## Sus scrofa SIDT2 (SID1 transmembrane family member 2)

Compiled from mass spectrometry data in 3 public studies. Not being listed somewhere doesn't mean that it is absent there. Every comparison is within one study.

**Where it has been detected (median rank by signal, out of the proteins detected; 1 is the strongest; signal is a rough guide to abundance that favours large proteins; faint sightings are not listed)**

ileum | rank 1700 of 3300 (1 study)
anterior pituitary cells | rank 3700 of 6400 (1 study)
pancreatic ductal organoids | rank 5700 of 8300 (1 study)